== Sus scrofa YIF1A (Protein YIF1) ==

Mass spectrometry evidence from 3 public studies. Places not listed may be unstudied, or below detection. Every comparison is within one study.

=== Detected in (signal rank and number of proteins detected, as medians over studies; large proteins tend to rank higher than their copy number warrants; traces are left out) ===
  longissimus dorsi muscle	no. 3400 of 5100 (1 study)
  anterior pituitary cells	no. 4300 of 6400 (1 study)
  pancreas	no. 4400 of 6900 (1 study)